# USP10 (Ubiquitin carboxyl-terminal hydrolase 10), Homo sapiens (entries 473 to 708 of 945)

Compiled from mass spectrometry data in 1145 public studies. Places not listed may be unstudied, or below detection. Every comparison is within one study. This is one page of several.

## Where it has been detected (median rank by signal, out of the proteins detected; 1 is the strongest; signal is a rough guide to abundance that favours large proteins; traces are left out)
peripheral blood AML blasts [rank 2000 of 5500 (1 study)]
iPSC-derived myoblasts [rank 2100 of 5700 (1 study)]
brain organoids (Homo sapiens with Oropouche virus) [rank 2000 of 5200 (1 study)]
iPSC-derived cardioids [rank 1800 of 4600 (1 study)]
adrenal medulla [rank 1400 of 2400 (1 study)]
THP-1 macrophages [rank 1900 of 4800 (8 studies, middle half 1800 to 2200)]
Capan-2 cells [rank 1700 of 3700 (2 studies, 1300 to 2000)]
COR-L24 cells [rank 2500 of 8500 (1 study)]
HFFF2 cells (Homo sapiens with Human betaherpesvirus 5) [rank 2300 of 6800 (1 study)]
SK-HEP-1 cells [rank 1700 of 3600 (1 study)]
ME-1 cells [rank 2100 of 5800 (1 study)]
testis [rank 2100 of 5700 (1 study)]
coronary artery smooth muscle cells [rank 1800 of 4000 (1 study)]
skin fibroblasts [rank 1900 of 4400 (7 studies, 1000 to 3000)]
bronchial epithelial cells (Homo sapiens with Severe acute respiratory syndrome coronavirus 2) [rank 2100 of 5400 (1 study)]
D283 Med cells [rank 2700 of 9600 (1 study)]
mature monocyte-derived dendritic cells [rank 1800 of 3800 (1 study)]
epidermis of skin equivalent [rank 1700 of 3700 (1 study)]
Ishikawa cells [rank 2100 of 5400 (2 studies, 2000 to 2200)]
pericytes [rank 2300 of 6500 (1 study)]
2-cell embryo [rank 2300 of 6100 (1 study)]
limbal epithelial stem cells [rank 1900 of 4100 (1 study)]
activated CD4+ T cells [rank 1700 of 3400 (1 study)]
RPMI-8226 cells [rank 2300 of 6200 (2 studies, 2100 to 2500)]
umbilical vein endothelial cells [rank 2200 of 5600 (4 studies, 1300 to 2300)]
melanoma [rank 2500 of 7300 (3 studies, 260 to 3400)]
T cells [rank 1800 of 4000 (5 studies, 1400 to 2100)]
glioblastoma stem cells [rank 1700 of 3400 (1 study)]
CD4+CCR6+ T cells [rank 2100 of 5000 (1 study)]
OE19 cells [rank 1700 of 3200 (1 study)]
SNU-387 cells [rank 2300 of 6300 (2 studies, 1900 to 2800)]
colorectal adenoma [rank 2100 of 5200 (2 studies, 1700 to 2500)]
iPSC-derived endothelial cells [rank 2400 of 6700 (1 study)]
hTERT-BJ-5ta fibroblasts [rank 1400 of 2300 (1 study)]
H1975 cells [rank 1600 of 3000 (1 study)]
peripheral blood leukocytes [rank 1900 of 4100 (1 study)]
Huh7 xenograft tumor (Homo sapiens with Mus musculus) [rank 2000 of 4400 (1 study)]
1411H cells [rank 1300 of 2100 (1 study)]
pericytes (Homo sapiens with Human immunodeficiency virus 1 with Severe acute respiratory syndrome coronavirus 2) [rank 2400 of 6500 (1 study)]
cortical neurons [rank 1400 of 2200 (1 study)]
ovarian tumor [rank 2500 of 7300 (3 studies, 2300 to 3400)]
ovarian carcinoma [rank 2000 of 4400 (1 study)]
organotypic epidermis [rank 2400 of 6700 (1 study)]
pericytes (Homo sapiens with Severe acute respiratory syndrome coronavirus 2) [rank 2400 of 6500 (1 study)]
KURAMOCHI cells [rank 2100 of 5100 (1 study)]
chronic lymphocytic leukemia cells [rank 1800 of 3800 (3 studies, 1400 to 2700)]
coronary artery endothelial cells [rank 2100 of 4800 (2 studies)]
kidney cortex [rank 2000 of 4600 (2 studies, 1900 to 2200)]
cardiac microtissue [rank 1700 of 3300 (1 study)]
HPAF-II cells [rank 1900 of 3800 (2 studies, 1600 to 2100)]
ECRF24 cells [rank 1700 of 3300 (1 study)]
LGG275 astrocytoma cells [rank 2200 of 5300 (1 study)]
iPSC-derived retinal pigment epithelium [rank 2600 of 7600 (1 study)]
Huh-7 Lunet cells [rank 1600 of 2700 (1 study)]
HFFF2 cells [rank 2500 of 6700 (1 study)]
143B cells [rank 2100 of 4500 (1 study)]
pancreatic islets [rank 2100 of 4700 (3 studies, 1700 to 2600)]
skin tumor [rank 2500 of 6500 (1 study)]
heart left ventricle [rank 2500 of 6800 (2 studies, 2100 to 3000)]
vertebra bone marrow [rank 2300 of 5400 (1 study)]
PC-3 and PC-3M cells [rank 1600 of 2600 (1 study)]
bronchial epithelial cells [rank 2100 of 4600 (2 studies, 1800 to 2400)]
breast tumor [rank 2100 of 4600 (5 studies, 1800 to 2700)]
MM.1S cells [rank 2400 of 6400 (6 studies, 1400 to 3700)]
frontal lobe [rank 1700 of 3000 (1 study)]
LX-2 cells [rank 2600 of 7300 (2 studies, 1800 to 3500)]
imBMEP-A cells [rank 1800 of 3500 (1 study)]
oral squamous cell carcinoma [rank 2100 of 4600 (1 study)]
RERF-LC-KJ cells [rank 1800 of 3300 (1 study)]
SK-N-SH cells (Homo sapiens with Japanese encephalitis virus) [rank 1800 of 3200 (1 study)]
jejunal enteroids [rank 2600 of 6700 (1 study)]
myoblasts [rank 1800 of 3400 (1 study)]
myoblasts (Homo sapiens with Zika virus) [rank 1800 of 3300 (1 study)]
skin organoid epidermis [rank 2600 of 7100 (1 study)]
kidney organoids [rank 1900 of 3800 (2 studies, 1800 to 2100)]
Purkinje cells [rank 1800 of 3400 (1 study)]
C3A cells [rank 1900 of 3400 (1 study)]
MKN cells [rank 1500 of 2200 (1 study)]
pancreatic cancer cell lines [rank 1900 of 3500 (1 study)]
primary hepatocytes [rank 2300 of 5400 (2 studies, 2300 to 2400)]
NCI-H660 cells [rank 3100 of 9500 (1 study)]
right atrium [rank 2300 of 5200 (2 studies, 2100 to 2500)]
kidney tubules [rank 2300 of 5000 (1 study)]
AMO-1 cells [rank 2300 of 5300 (1 study)]
H460 cells [rank 2600 of 6500 (1 study)]
MKN45 cells [rank 1600 of 2400 (1 study)]
pancreatic stroma [rank 2400 of 5300 (1 study)]
esophagus [rank 2500 of 5900 (2 studies, 2300 to 2700)]
tonsil [rank 2300 of 5000 (1 study)]
differentiated neural progenitor cells [rank 2500 of 5900 (1 study)]
KGN cells [rank 2100 of 4100 (3 studies, 2000 to 2100)]
monocyte-derived macrophages [rank 2500 of 5800 (5 studies, 1700 to 4500)]
NUGC cells [rank 1600 of 2200 (1 study)]
HFE145 cells [rank 1600 of 2400 (1 study)]
MAST109 cells [rank 3100 of 8700 (1 study)]
exocrine pancreas [rank 2500 of 5800 (2 studies, 2200 to 2800)]
CD3+ T cells [rank 1800 of 3100 (1 study)]
podocytes [rank 1700 of 2700 (2 studies, 1500 to 1900)]
macrophages [rank 2000 of 3600 (2 studies, 1600 to 2400)]
germinal vesicle oocytes [rank 2600 of 6000 (1 study)]
Burkitt lymphoma tumor [rank 2300 of 4900 (1 study)]
neuroepithelial stem cells [rank 1900 of 3200 (1 study)]
naive T cells [rank 2500 of 5400 (1 study)]
intestinal organoid monolayers (Homo sapiens with microbial community) [rank 2700 of 6300 (1 study)]
hepatic progenitor cells [rank 2000 of 3400 (1 study)]
patient-derived tumoroids [rank 2800 of 6600 (1 study)]
intestinal epithelial cell monolayers [rank 2500 of 5500 (1 study)]
liver metastasis [rank 2900 of 7000 (1 study)]
SK-N-SH cells [rank 2000 of 3300 (1 study)]
SCC-25 cells [rank 2000 of 3300 (1 study)]
memory T cells [rank 2600 of 5500 (1 study)]
SK-N-SH cells (Homo sapiens with West Nile virus) [rank 1900 of 3200 (1 study)]
BJ fibroblasts [rank 1700 of 2500 (1 study)]
CHME3 cells [rank 2100 of 3800 (1 study)]
pancreatic tumor epithelium [rank 1900 of 3200 (1 study)]
nasal epithelium ALI culture (Homo sapiens with Severe acute respiratory syndrome coronavirus 2) [rank 2300 of 4300 (1 study)]
glioblastoma tumor [rank 1900 of 3100 (1 study)]
CaOV3 cells [rank 2500 of 5000 (1 study)]
UPMM3 cells [rank 2000 of 3200 (1 study)]
HK-2 cells [rank 2400 of 4600 (2 studies, 2200 to 2600)]
monocyte-derived mature dendritic cells [rank 2200 of 3900 (1 study)]
brain [rank 2600 of 5700 (2 studies)]
KCNR cells [rank 3300 of 8700 (1 study)]
OVSAHO cells [rank 2500 of 5000 (1 study)]
induced regulatory T cells [rank 2100 of 3500 (1 study)]
left atrium [rank 2600 of 5300 (1 study)]
breast [rank 2900 of 6600 (2 studies, 1600 to 4100)]
Tig120 fibroblasts [rank 2100 of 3500 (1 study)]
colon [rank 2400 of 4800 (3 studies, 1700 to 2500)]
A549-ACE2 cells (Homo sapiens with Severe acute respiratory syndrome-related coronavirus) [rank 2700 of 5700 (1 study)]
HEK293T cells (Homo sapiens with Severe acute respiratory syndrome coronavirus 2) [rank 2600 of 5200 (1 study)]
microglia [rank 3000 of 7200 (1 study)]
midbrain organoids [rank 2400 of 4400 (2 studies, 1200 to 3500)]
circulating osteoprogenitor cells [rank 1900 of 2900 (1 study)]
iPSC-derived midbrain dopaminergic neurons [rank 3000 of 6800 (2 studies, 2600 to 3300)]
BEAS-2B cells [rank 2600 of 5100 (2 studies, 1600 to 3600)]
pancreas [rank 2900 of 6200 (3 studies, 1200 to 2900)]
nasal epithelium ALI culture [rank 2400 of 4300 (1 study)]
skeletal muscle myotubes [rank 2100 of 3300 (1 study)]
temporal cortex [rank 2500 of 4800 (2 studies, 2200 to 2800)]
451Lu cells [rank 2300 of 4000 (1 study)]
colon mucosa [rank 2500 of 4600 (2 studies)]
dermal fibroblasts [rank 2800 of 5800 (7 studies, 1200 to 3400)]
HEL cells [rank 2700 of 5500 (1 study)]
THP-1 cells (Homo sapiens with Mycobacterium marinum) [rank 2000 of 3100 (1 study)]
adrenal gland [rank 3100 of 6900 (2 studies, 2300 to 3900)]
mature monocyte-derived dendritic cells (Homo sapiens with human herpesvirus 2) [rank 2300 of 3800 (1 study)]
liver [rank 2700 of 5100 (11 studies, middle half 2400 to 2800)]
myocardium [rank 2900 of 6000 (1 study)]
hepatic stellate cells [rank 3000 of 6400 (1 study)]
bone marrow mesenchymal progenitor cells [rank 2200 of 3500 (1 study)]
hepatocyte-like cells [rank 2200 of 3300 (1 study)]
cerebral cortex [rank 2800 of 5500 (4 studies, 560 to 3400)]
hippocampus [rank 2600 of 4700 (2 studies, 1900 to 3300)]
hippocampal graft (Homo sapiens with Mus musculus) [rank 3300 of 7600 (1 study)]
regulatory T cells [rank 2100 of 3100 (1 study)]
choroid plexus organoids [rank 3000 of 6300 (1 study)]
bone marrow mesenchymal stromal cells [rank 2900 of 5800 (1 study)]
HSMM-C3 cells [rank 2500 of 4100 (1 study)]
cardiac organoids [rank 2800 of 5200 (2 studies, 2700 to 2900)]
urothelial tumor cells [rank 2400 of 3700 (1 study)]
bone marrow stromal stem cells [rank 2400 of 3700 (1 study)]
glioblastoma primary cells [rank 2200 of 3200 (1 study)]
myotubes [rank 2700 of 4800 (1 study)]
cultured adipocytes [rank 3000 of 6000 (1 study)]
HSC-6 cells [rank 2200 of 3200 (1 study)]
skin [rank 2800 of 5200 (3 studies, 2100 to 3100)]
cerebellum [rank 2400 of 3700 (1 study)]
vertebra [rank 3000 of 5700 (1 study)]
white matter [rank 3300 of 6900 (1 study)]
urothelial tumoroids [rank 2400 of 3800 (1 study)]
high-grade glioma [rank 2700 of 4600 (1 study)]
hepatocytes [rank 2800 of 5100 (3 studies, 2400 to 3100)]
head and neck squamous cell carcinoma tumor [rank 3800 of 9200 (1 study)]
proximal tubular epithelial cells [rank 3200 of 6400 (1 study)]
liver spheroids [rank 3100 of 5900 (1 study)]
monocyte-derived mature dendritic cells (Homo sapiens with Human alphaherpesvirus 2) [rank 2500 of 3900 (1 study)]
CuFi-5 cells [rank 2500 of 3700 (1 study)]
synovial fibroblasts [rank 3200 of 6000 (1 study)]
sperm [rank 2900 of 5000 (3 studies, 2800 to 3900)]
substantia nigra [rank 3000 of 5200 (1 study)]
kidney [rank 2800 of 4500 (3 studies, 1800 to 3100)]
entorhinal cortex [rank 2900 of 4800 (1 study)]
premotor cortex [rank 2600 of 3700 (1 study)]
endometrium [rank 2700 of 4000 (1 study)]
left ventricle [rank 3400 of 6200 (3 studies, 2600 to 3600)]
thyroid gland [rank 2800 of 4100 (2 studies, 2600 to 2900)]
Mast97 cells [rank 4000 of 8700 (1 study)]
jejunal mucosa [rank 3500 of 6400 (1 study)]
CA1 region of hippocampus [rank 3200 of 5300 (1 study)]
PEO1 cells [rank 3500 of 6300 (1 study)]
pelvis bone marrow [rank 3300 of 5500 (1 study)]
bone marrow plasma cells [rank 3400 of 5900 (1 study)]
articular chondrocytes [rank 3800 of 7200 (1 study)]
stem cell-derived islets [rank 3100 of 4700 (1 study)]
heart [rank 3000 of 4300 (2 studies, 2900 to 3100)]
synovial membrane [rank 3800 of 7000 (1 study)]
jejunal enterocytes [rank 3600 of 6200 (1 study)]
soleus muscle [rank 3700 of 5800 (1 study)]
pelvis [rank 3600 of 5400 (1 study)]
skull [rank 3500 of 5100 (1 study)]
thoracic aorta [rank 4500 of 6800 (1 study)]

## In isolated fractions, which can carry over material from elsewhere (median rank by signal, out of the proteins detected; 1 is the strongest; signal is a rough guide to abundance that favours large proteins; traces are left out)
fibroblasts, organelles (Homo sapiens with Murine respirovirus) [rank 460 of 6700 (1 study)]
fibroblasts, organelles [rank 480 of 6700 (1 study)]
Huh7 cells, polysomes (Homo sapiens with Zika virus) [rank 240 of 960 (1 study)]
K562 cells, NP-40-soluble fraction [rank 590 of 5400 (1 study)]
Huh7 cells, polysomes [rank 270 of 990 (1 study)]
HEK293F cells, sucrose cushion pellet [rank 410 of 2000 (1 study)]
Huh7 cells, polysomes (Homo sapiens with Poliovirus) [rank 290 of 990 (1 study)]
HL-60 cells, nucleus [rank 340 of 1300 (1 study)]
HEK293 cells, Sarkosyl-soluble fraction [rank 590 of 3300 (1 study)]
HCT116 cells, nucleus [rank 530 of 2300 (1 study)]
IMR-90 cells, insoluble fraction [rank 950 of 7300 (1 study)]
U2OS cells, microtubule-enriched residue [rank 640 of 2800 (1 study)]
RPE1 cells, DNA-protein cross-links [rank 560 of 2200 (1 study)]
IMR-90 cells, soluble fraction [rank 1000 of 7100 (1 study)]
HCT116 cells, cytoplasm [rank 650 of 3000 (2 studies, 630 to 680)]
MCF-7 cells, extracellular vesicles [rank 560 of 2000 (1 study)]
HEK293 cells, nucleoplasm [rank 840 of 4000 (1 study)]
NCI-H358 cells in decellularized lung scaffold, extracellular matrix extract (Homo sapiens with Rattus norvegicus) [rank 740 of 3000 (1 study)]
HEK293T cells, microsomes [rank 1200 of 6400 (1 study)]
BLaER1 cells, chromatin [rank 1000 of 4800 (1 study)]
fibroblasts, nucleus [rank 1300 of 6600 (1 study)]
PC-3 cells, membranes [rank 1100 of 4600 (1 study)]
pancreatic cancer cell lines, culture medium [rank 1100 of 4100 (1 study)]
lung cancer cell lines, culture medium [rank 1100 of 4100 (1 study)]
fibroblasts, nucleus (Homo sapiens with Murine respirovirus) [rank 1400 of 6600 (1 study)]
HEK293F cells, cytoplasm [rank 1400 of 5700 (1 study)]
Huh7 cells, nucleus [rank 1200 of 4200 (1 study)]
foreskin fibroblasts, cytoplasm [rank 1500 of 5900 (1 study)]
engineered vascular tissue, ECM-enriched extract (guanidine) [rank 1700 of 7800 (1 study)]
HBEC34-KT cells, culture medium [rank 1400 of 5000 (1 study)]
metastatic melanoma tissue, extracellular vesicles [rank 1500 of 6000 (1 study)]
Huh7 cells, cytoplasm [rank 1600 of 5700 (1 study)]
fibroblasts, cytosol [rank 1800 of 6100 (1 study)]
A549 cells, early endosomes (Homo sapiens with Influenza A virus) [rank 2000 of 7400 (1 study)]